## Proteins co-purifying with HA-tagged wild-type PUB1 from Saccharomyces cerevisiae lysates, compared with a background pull-down (rows 1–259 of 519)

PUB1 is a yeast poly(A)+ mRNA-binding protein with RNA-recognition motifs and a prion-like domain. When overexpressed it gathers into cytoplasmic liquid droplets and slows growth. HA-tagged wild-type PUB1 was overexpressed and captured from whole-cell lysates on anti-HA magnetic beads. The control was the same anti-HA capture from a PUB1 knock-down strain, so proteins enriched over it are candidate PUB1 partners.

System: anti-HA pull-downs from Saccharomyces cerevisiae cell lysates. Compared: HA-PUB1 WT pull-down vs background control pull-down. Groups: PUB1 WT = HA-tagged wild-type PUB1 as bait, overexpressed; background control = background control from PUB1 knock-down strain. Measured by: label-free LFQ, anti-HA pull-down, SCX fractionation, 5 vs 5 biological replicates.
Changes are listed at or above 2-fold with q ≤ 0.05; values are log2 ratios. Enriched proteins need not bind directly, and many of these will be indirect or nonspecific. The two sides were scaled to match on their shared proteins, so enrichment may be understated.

Of 3346 proteins compared, 519 were enriched.

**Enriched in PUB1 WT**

| symbol | description | log2 ratio | same direction in |
| --- | --- | --- | --- |
| MRPL36 | Large ribosomal subunit protein bL31m | +8.5 | 5/5 |
| SGN1 | RNA-binding protein SGN1 | +8.1 | 5/5 |
| MRPS35 | Small ribosomal subunit protein mS45 | +8.1 | 5/5 |
| MRPL22 | Large ribosomal subunit protein uL22m | +8.0 | 5/5 |
| RSM24 | Small ribosomal subunit protein mS35 | +7.9 | 5/5 |
| MRPL3 | Large ribosomal subunit protein mL44 | +7.6 | 5/5 |
| MRPL51 | Large ribosomal subunit protein mL43 | +7.2 | 5/5 |
| RSM25 | Small ribosomal subunit protein mS23 | +7.0 | 5/5 |
| MRPL15 | Large ribosomal subunit protein mL57 | +6.9 | 5/5 |
| MUD2 | Splicing factor MUD2 | +6.8 | 5/5 |
| MRPL1 | Large ribosomal subunit protein uL1m | +6.6 | 5/5 |
| PUB1 | Nuclear and cytoplasmic polyadenylated RNA-binding protein PUB1 | +6.6 | 5/5 |
| PET127 | Putative mitochondrial translation system component PET127 | +6.6 | 5/5 |
| MRPL28 | Large ribosomal subunit protein mL40 | +6.5 | 5/5 |
| MRPL4 | Large ribosomal subunit protein uL29m | +6.2 | 5/5 |
| RSM7 | Small ribosomal subunit protein uS7m | +6.1 | 5/5 |
| MRPL9 | Large ribosomal subunit protein uL3m | +6.0 | 5/5 |
| MRPL24 | Large ribosomal subunit protein bL28m | +6.0 | 5/5 |
| RSM22 | Ribosome assembly protein RSM22, mitochondrial | +5.9 | 5/5 |
| IMG2 | Large ribosomal subunit protein mL49 | +5.9 | 5/5 |
| MRPL13 | Large ribosomal subunit protein mL50 | +5.7 | 5/5 |
| HRB1 | Serine/arginine (SR)-type shuttling mRNA binding protein HRB1 | +5.7 | 5/5 |
| YAT2 | Carnitine O-acetyltransferase YAT2 | +5.7 | 5/5 |
| MRPL17 | Large ribosomal subunit protein mL46 | +5.6 | 5/5 |
| SLF1 | Protein SLF1 | +5.6 | 5/5 |
| MRP49 | Large ribosomal subunit protein mL61 | +5.6 | 5/5 |
| MSL5 | Branchpoint-bridging protein | +5.5 | 5/5 |
| TKL2 | Transketolase 2 | +5.4 | 5/5 |
| RSM18 | Small ribosomal subunit protein bS18m | +5.4 | 5/5 |
| RML2 | Large ribosomal subunit protein uL2m | +5.4 | 5/5 |
| MRPL10 | Large ribosomal subunit protein uL15m | +5.4 | 5/5 |
| MRPS9 | Small ribosomal subunit protein uS9m | +5.3 | 5/5 |
| YGR250C | Uncharacterized RNA-binding protein YGR250C | +5.3 | 5/5 |
| YPR114W | Uncharacterized TLC domain-containing protein YPR114W | +5.3 | 5/5 |
| NAM9 | Small ribosomal subunit protein uS4m | +5.3 | 5/5 |
| MRP51 | Small ribosomal subunit protein bS1m | +5.2 | 5/5 |
| MRPL27 | Large ribosomal subunit protein mL41 | +5.1 | 5/5 |
| SCM4 | Protein SCM4 | +4.8 | 5/5 |
| MRPL33 | Large ribosomal subunit protein uL30m | +4.8 | 5/5 |
| MRPL40 | Large ribosomal subunit protein uL24m | +4.8 | 5/5 |
| MRPS5 | Small ribosomal subunit protein uS5m | +4.7 | 5/5 |
| APJ1 | J domain-containing protein APJ1 | +4.7 | 5/5 |
| EAF1 | Chromatin modification-related protein EAF1 | +4.6 | 5/5 |
| MRP1 | Small ribosomal subunit protein mS43 | +4.5 | 5/5 |
| HRK1 | Serine/threonine-protein kinase HRK1 | +4.5 | 5/5 |
| CRC1 | Mitochondrial carnitine carrier | +4.4 | 5/5 |
| MRPL7 | Large ribosomal subunit protein uL5m | +4.3 | 5/5 |
| THG1 | tRNA(His) guanylyltransferase | +4.3 | 5/5 |
| MRP20 | Large ribosomal subunit protein uL23m | +4.2 | 5/5 |
| TES1 | Peroxisomal acyl-coenzyme A thioester hydrolase 1 | +4.2 | 5/5 |
| PFK26 | 6-phosphofructo-2-kinase 1 | +4.1 | 5/5 |
| MRPL23 | Large ribosomal subunit protein uL13m | +4.1 | 5/5 |
| RSM10 | Small ribosomal subunit protein uS10m | +4.1 | 5/5 |
| MRPL49 | Large ribosomal subunit protein bL21m | +4.1 | 5/5 |
| MRP7 | Large ribosomal subunit protein bL27m | +4.1 | 5/5 |
| PRE4 | Proteasome subunit beta type-7 | +4.0 | 5/5 |
| YML6 | Large ribosomal subunit protein uL4m | +4.0 | 5/5 |
| MRPL31 | Large ribosomal subunit protein mL60 | +3.8 | 5/5 |
| SKI7 | Superkiller protein 7 | +3.8 | 5/5 |
| MRPS28 | Small ribosomal subunit protein uS15m | +3.8 | 5/5 |
| SLM2 | Phosphatidylinositol 4,5-bisphosphate-binding protein SLM2 | +3.7 | 5/5 |
| MRP4 | Small ribosomal subunit protein uS2m | +3.7 | 5/5 |
| CAB3 | Coenzyme A biosynthesis protein 3 | +3.6 | 5/5 |
| TY2B-GR2/TY2B-F | Transposon Ty2-GR2 Gag-Pol polyprotein | +3.6 | 5/5 |
| PSD2 | Phosphatidylserine decarboxylase proenzyme 2 | +3.5 | 5/5 |
| HSP26 | Heat shock protein 26 | +3.5 | 5/5 |
| LAM6 | Membrane-anchored lipid-binding protein LAM6 | +3.5 | 5/5 |
| RSM26 | Small ribosomal subunit protein mS42 | +3.5 | 5/5 |
| CRM2 | Homeostatic regulator of DAG | +3.5 | 5/5 |
| NAM8 | Protein NAM8 | +3.5 | 5/5 |
| MRPL35 | Large ribosomal subunit protein mL38 | +3.5 | 5/5 |
| ECM32 | Putative ATP-dependent RNA helicase ECM32 | +3.4 | 5/5 |
| SSA4 | Heat shock protein SSA4 | +3.4 | 5/5 |
| XPT1 | Xanthine phosphoribosyltransferase 1 | +3.4 | 5/5 |
| URA5 | Orotate phosphoribosyltransferase 1 | +3.3 | 5/5 |
| OMA1 | Mitochondrial metalloendopeptidase OMA1 | +3.3 | 5/5 |
| NHP6B | Non-histone chromosomal protein 6B | +3.3 | 5/5 |
| IMG1 | Large ribosomal subunit protein bL19m | +3.3 | 5/5 |
| MPT5 | Suppressor protein MPT5 | +3.3 | 5/5 |
| SSL2 | General transcription and DNA repair factor IIH helicase/translocase subunit XPB/SSL2 | +3.2 | 5/5 |
| LCB5 | Sphingoid long chain base kinase 5 | +3.2 | 5/5 |
| VID30 | GID complex subunit 1 | +3.1 | 5/5 |
| PIC2 | Mitochondrial phosphate carrier protein 2 | +3.1 | 5/5 |
| SNP1 | U1 small nuclear ribonucleoprotein 70 kDa homolog | +3.1 | 5/5 |
| PET123 | Small ribosomal subunit protein mS26 | +3.1 | 5/5 |
| GID7 | GID complex subunit 7 | +3.1 | 5/5 |
| MRPL25 | Large ribosomal subunit protein mL59 | +3.0 | 5/5 |
| SMB1 | Small nuclear ribonucleoprotein-associated protein B | +3.0 | 5/5 |
| SSE2 | Heat shock protein homolog SSE2 | +3.0 | 5/5 |
| DBP1 | ATP-dependent RNA helicase DBP1 | +3.0 | 5/5 |
| RAD52 | DNA repair and recombination protein RAD52 | +3.0 | 5/5 |
| TGL4 | Triacylglycerol lipase 4 | +3.0 | 5/5 |
| GBP2 | Serine/arginine (SR)-type shuttling mRNA binding protein GBP2 | +3.0 | 5/5 |
| SNU71 | U1 small nuclear ribonucleoprotein component SNU71 | +2.9 | 5/5 |
| SSQ1 | Iron-sulfur cluster biogenesis chaperone, mitochondrial | +2.9 | 5/5 |
| BUL1 | Ubiquitin ligase-binding protein BUL1 | +2.9 | 5/5 |
| PRP8 | Pre-mRNA-splicing factor 8 | +2.9 | 5/5 |
| PSG1 | PMA1 stabilization in the Golgi protein 1 | +2.9 | 5/5 |
| RSM23 | Small ribosomal subunit protein mS29 | +2.9 | 5/5 |
| RSM27 | Small ribosomal subunit protein mS33 | +2.8 | 5/5 |
| SNU114 | Pre-mRNA-splicing factor SNU114 | +2.8 | 5/5 |
| NSG2 | Protein NSG2 | +2.8 | 5/5 |
| UBP6 | Ubiquitin carboxyl-terminal hydrolase 6 | +2.8 | 5/5 |
| MRPS17 | Small ribosomal subunit protein uS17m | +2.8 | 5/5 |
| NAB3 | Nuclear polyadenylated RNA-binding protein 3 | +2.8 | 5/5 |
| PCT1 | Choline-phosphate cytidylyltransferase | +2.8 | 5/5 |
| YLR419W | Putative ATP-dependent RNA helicase YLR419W | +2.8 | 5/5 |
| YPL150W | Putative serine/threonine-protein kinase YPL150W | +2.7 | 5/5 |
| YLH47 | LETM1 domain-containing protein YLH47, mitochondrial | +2.7 | 5/5 |
| VPS64 | Vacuolar protein sorting-associated protein 64 | +2.7 | 5/5 |
| EMC4 | ER membrane protein complex subunit 4 | +2.7 | 5/5 |
| PIB2 | Glutamine sensor PIB2 | +2.7 | 5/5 |
| SUV3 | ATP-dependent RNA helicase SUV3, mitochondrial | +2.7 | 5/5 |
| ESA1 | Histone acetyltransferase ESA1 | +2.7 | 5/5 |
| SSA3 | Heat shock protein SSA3 | +2.7 | 5/5 |
| TDA10 | Probable ATP-dependent kinase TDA10 | +2.7 | 5/5 |
| ATP25 | ATPase synthesis protein 25, mitochondrial | +2.7 | 5/5 |
| SGV1 | Serine/threonine-protein kinase BUR1 | +2.7 | 5/5 |
| POM33 | Pore membrane protein of 33 kDa | +2.7 | 5/5 |
| PRB1 | Cerevisin | +2.7 | 5/5 |
| YBR225W | Uncharacterized protein YBR225W | +2.6 | 5/5 |
| MRX9 | MIOREX complex component 9 | +2.6 | 5/5 |
| AIR2 | Protein AIR2 | +2.6 | 5/5 |
| ISR1 | Serine/threonine-protein kinase ISR1 | +2.6 | 5/5 |
| RAT1 | 5'-3' exoribonuclease 2 | +2.6 | 5/5 |
| RMD5 | E3 ubiquitin-protein ligase RMD5 | +2.6 | 5/5 |
| RMD9 | RNA-binding protein RMD9, mitochondrial | +2.6 | 5/5 |
| MRPL20 | Large ribosomal subunit protein mL58 | +2.6 | 5/5 |
| HTL1 | High temperature lethal protein 1 | +2.6 | 5/5 |
| ERV29 | ER-derived vesicles protein ERV29 | +2.6 | 5/5 |
| GLN3 | Nitrogen regulatory protein GLN3 | +2.6 | 5/5 |
| MBP1 | Transcription factor MBP1 | +2.5 | 5/5 |
| KIP2 | Kinesin-like protein KIP2 | +2.5 | 5/5 |
| TDH2 | Glyceraldehyde-3-phosphate dehydrogenase 2 | +2.5 | 5/5 |
| FMP25 | Protein FMP25, mitochondrial | +2.5 | 5/5 |
| SGT1 | Protein SGT1 | +2.5 | 5/5 |
| HDA2 | HDA1 complex subunit 2 | +2.4 | 5/5 |
| CBP2 | Cytochrome B pre-mRNA-processing protein 2 | +2.4 | 5/5 |
| ROM2 | RHO1 GDP-GTP exchange protein 2 | +2.4 | 5/5 |
| OMS1 | Methyltransferase OMS1, mitochondrial | +2.4 | 5/5 |
| YGR237C | Uncharacterized protein YGR237C | +2.4 | 5/5 |
| PRP2 | Pre-mRNA-splicing factor ATP-dependent RNA helicase-like protein PRP2 | +2.4 | 5/5 |
| KSP1 | Serine/threonine-protein kinase KSP1 | +2.4 | 5/5 |
| EPL1 | Enhancer of polycomb-like protein 1 | +2.4 | 5/5 |
| MIM1 | Mitochondrial import protein 1 | +2.4 | 5/5 |
| PRE2 | Proteasome subunit beta type-5 | +2.4 | 5/5 |
| DIG1 | Down-regulator of invasive growth 1 | +2.3 | 5/5 |
| RSE1 | Pre-mRNA-splicing factor RSE1 | +2.3 | 5/5 |
| VID28 | GID complex subunit 5 | +2.3 | 5/5 |
| MSB1 | Morphogenesis-related protein MSB1 | +2.3 | 5/5 |
| MRPS18 | Small ribosomal subunit protein uS11m | +2.3 | 5/5 |
| TAF11 | Transcription initiation factor TFIID subunit 11 | +2.3 | 5/5 |
| SFC1 | Succinate/fumarate mitochondrial transporter | +2.3 | 5/5 |
| VAR1 | Small ribosomal subunit protein uS3m | +2.3 | 5/5 |
| YGL114W | Putative oligopeptide transporter YGL114W | +2.3 | 5/5 |
| MEF2 | Ribosome-releasing factor 2, mitochondrial | +2.3 | 5/5 |
| YLR149C | Uncharacterized protein YLR149C | +2.3 | 5/5 |
| HAA1 | Transcriptional activator HAA1 | +2.3 | 5/5 |
| RSC4 | Chromatin structure-remodeling complex subunit RSC4 | +2.2 | 5/5 |
| IMD4 | Inosine-5'-monophosphate dehydrogenase 4 | +2.2 | 5/5 |
| YIL077C | PUP1 protein homolog | +2.2 | 5/5 |
| PRE7 | Proteasome subunit beta type-6 | +2.2 | 5/5 |
| YLL032C | KH domain-containing protein YLL032C | +2.2 | 5/5 |
| MDH1 | Malate dehydrogenase, mitochondrial | +2.2 | 5/5 |
| RQT4 | RQC trigger complex subunit RQT4 | +2.2 | 5/5 |
| TAH11 | Cell division cycle protein CDT1 | +2.2 | 5/5 |
| UFD1 | Ubiquitin fusion degradation protein 1 | +2.2 | 5/5 |
| IRC21 | Increased recombination centers protein 21 | +2.2 | 5/5 |
| LSM3 | LSM complex subunit LSM3 | +2.2 | 5/5 |
| TY1B-PR3 | Transposon Ty1-PR3 Gag-Pol polyprotein | +2.2 | 5/5 |
| FPK1 | Flippase kinase 1 | +2.2 | 5/5 |
| PTP2 | Tyrosine-protein phosphatase 2 | +2.1 | 5/5 |
| MRPL39 | Large ribosomal subunit protein bL33m | +2.1 | 5/5 |
| AZF1 | Transcription factor AZF1 | +2.1 | 5/5 |
| FMP32 | Protein FMP32, mitochondrial | +2.1 | 5/5 |
| IKS1 | Probable serine/threonine-protein kinase IKS1 | +2.1 | 5/5 |
| RPC53 | DNA-directed RNA polymerase III subunit RPC4 | +2.1 | 5/5 |
| HSP78 | Heat shock protein 78, mitochondrial | +2.1 | 5/5 |
| PKH3 | Serine/threonine-protein kinase PKH3 | +2.1 | 5/5 |
| SLM1 | Phosphatidylinositol 4,5-bisphosphate-binding protein SLM1 | +2.1 | 5/5 |
| RAI1 | Decapping nuclease RAI1 | +2.1 | 5/5 |
| SIP5 | Protein SIP5 | +2.1 | 5/5 |
| TIF4632 | Eukaryotic initiation factor 4F subunit p130 | +2.1 | 5/5 |
| GIS4 | Protein GIS4 | +2.1 | 5/5 |
| YML131W | Uncharacterized membrane protein YML131W | +2.1 | 5/5 |
| VTS1 | RNA-binding protein VTS1 | +2.1 | 5/5 |
| TFB4 | General transcription and DNA repair factor IIH subunit TFB4 | +2.1 | 5/5 |
| TY1B-JR2 | Transposon Ty1-JR2 Gag-Pol polyprotein | +2.1 | 5/5 |
| ATG1 | Serine/threonine-protein kinase ATG1 | +2.1 | 5/5 |
| YLR225C | Uncharacterized SVF1-like protein YLR225C | +2.0 | 5/5 |
| SKY1 | Serine/threonine-protein kinase SKY1 | +2.0 | 5/5 |
| ALG11 | GDP-Man:Man(3)GlcNAc(2)-PP-Dol alpha-1,2-mannosyltransferase | +2.0 | 5/5 |
| SFA1 | S-(hydroxymethyl)glutathione dehydrogenase | +2.0 | 5/5 |
| TYR1 | Prephenate dehydrogenase [NADP(+)] | +2.0 | 5/5 |
| PRP40 | Pre-mRNA-processing protein PRP40 | +2.0 | 5/5 |
| YMR226C | NADP-dependent 3-hydroxy acid dehydrogenase | +2.0 | 5/5 |
| FYV10 | GID complex subunit 9 | +2.0 | 5/5 |
| NIF3 | NGG1-interacting factor 3 | +2.0 | 5/5 |
| SNX41 | Sorting nexin-41 | +2.0 | 5/5 |
| SMX2 | Small nuclear ribonucleoprotein G | +2.0 | 5/5 |
| PSP1 | Protein PSP1 | +2.0 | 5/5 |
| ABD1 | mRNA cap guanine-N(7) methyltransferase | +2.0 | 5/5 |
| MMT2 | Mitochondrial metal transporter 2 | +2.0 | 5/5 |
| IML1 | Vacuolar membrane-associated protein IML1 | +2.0 | 5/5 |
| YJU2 | Splicing factor YJU2 | +2.0 | 5/5 |
| NAB2 | Nuclear polyadenylated RNA-binding protein NAB2 | +2.0 | 5/5 |
| ASK10 | Activator of SKN7 protein 10 | +2.0 | 5/5 |
| COT1 | Vacuolar zinc transporter COT1 | +2.0 | 5/5 |
| PDR1 | Transcription factor PDR1 | +2.0 | 5/5 |
| YBR096W | Probable thioesterase YBR096W | +2.0 | 5/5 |
| AMS1 | Alpha-mannosidase | +2.0 | 5/5 |
| UME1 | Transcriptional regulatory protein UME1 | +2.0 | 5/5 |
| SCO1 | Protein SCO1, mitochondrial | +2.0 | 5/5 |
| TCO89 | Target of rapamycin complex 1 subunit TCO89 | +2.0 | 5/5 |
| YKL023W | Uncharacterized protein YKL023W | +2.0 | 5/5 |
| MRM1 | rRNA methyltransferase 1, mitochondrial | +2.0 | 5/5 |
| IDI1 | Isopentenyl-diphosphate delta-isomerase | +1.9 | 5/5 |
| UBC12 | NEDD8-conjugating enzyme UBC12 | +1.9 | 5/5 |
| CST26 | 2-acyl-1-lysophosphatidylinositol acyltransferase | +1.9 | 5/5 |
| YGR054W | Eukaryotic translation initiation factor 2A | +1.9 | 5/5 |
| MRX1 | MIOREX complex component 1 | +1.9 | 5/5 |
| BSP1 | F-actin capping regulator BSP1 | +1.9 | 5/5 |
| PAB1 | Polyadenylate-binding protein, cytoplasmic and nuclear | +1.9 | 5/5 |
| SMD2 | Small nuclear ribonucleoprotein Sm D2 | +1.9 | 5/5 |
| YGR111W | Uncharacterized protein YGR111W | +1.9 | 5/5 |
| HAL9 | Halotolerance protein 9 | +1.9 | 5/5 |
| HEK2 | Heterogeneous nuclear rnp K-like protein 2 | +1.9 | 5/5 |
| HUL5 | E3 ubiquitin-protein ligase HUL5 | +1.9 | 5/5 |
| YAP1801 | Clathrin coat assembly protein AP180A | +1.9 | 5/5 |
| LUC7 | Protein LUC7 | +1.9 | 5/5 |
| HSE1 | Class E vacuolar protein-sorting machinery protein HSE1 | +1.9 | 5/5 |
| VNX1 | Low affinity vacuolar monovalent cation/H(+) antiporter | +1.9 | 5/5 |
| DUG2 | Probable di- and tripeptidase DUG2 | +1.9 | 5/5 |
| NDC80 | Kinetochore protein NDC80 | +1.9 | 5/5 |
| MDL2 | ATP-dependent permease MDL2, mitochondrial | +1.9 | 5/5 |
| LAM5 | Membrane-anchored lipid-binding protein LAM5 | +1.9 | 5/5 |
| HSP104 | Heat shock protein 104 | +1.9 | 5/5 |
| YNL193W | Uncharacterized protein YNL193W | +1.9 | 5/5 |
| HMO1 | High mobility group protein 1 | +1.9 | 5/5 |
| MAS2 | Mitochondrial-processing peptidase subunit alpha | +1.9 | 5/5 |
| OST3 | Dolichyl-diphosphooligosaccharide--protein glycosyltransferase subunit 3 | +1.9 | 5/5 |
| UFD4 | Ubiquitin fusion degradation protein 4 | +1.9 | 5/5 |
| HIR3 | Histone transcription regulator 3 | +1.8 | 5/5 |
| SNU56 | 56 kDa U1 small nuclear ribonucleoprotein component | +1.8 | 5/5 |
| UPF3 | Nonsense-mediated mRNA decay protein 3 | +1.8 | 5/5 |
| PRP39 | Pre-mRNA-processing factor 39 | +1.8 | 5/5 |
| YPP1 | Cargo-transport protein YPP1 | +1.8 | 5/5 |
| VHS2 | Protein VHS2 | +1.8 | 5/5 |

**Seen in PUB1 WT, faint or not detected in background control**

| symbol | protein name | replicates detected |
| --- | --- | --- |
| PDR17 | Phosphatidylinositol transfer protein PDR17 | 4/5 |
| BTN2 | Protein BTN2 | 5/5 |
| NCE103 | Carbonic anhydrase | 5/5 |
| TY3B-I/TY3B-G/TY3A-I/… | Transposon Ty3-I Gag-Pol polyprotein | 5/5 |
| SWS2 | Small ribosomal subunit protein uS13m | 5/5 |
| TY1B-MR1 | Transposon Ty1-MR1 Gag-Pol polyprotein | 5/5 |
| OPI10 | Protein OPI10 | 5/5 |
| GPI12 | N-acetylglucosaminyl-phosphatidylinositol de-N-acetylase | 4/5 |
| YGP1 | Protein YGP1 | 5/5 |
| CDC15 | Cell division control protein 15 | 5/5 |
| OCA1 | Putative tyrosine-protein phosphatase OCA1 | 5/5 |

Proteins of both mitochondrial ribosomal subunits dominate the top of the list, next to RNA-binding and splicing factors such as SGN1, MUD2, the branchpoint-bridging protein MSL5 and the shuttling mRNA-binding protein HRB1. BTN2 was detected only with the bait. Because PUB1 binds RNA, some of these co-purifying proteins may be bridged by shared RNA rather than contacting PUB1 directly.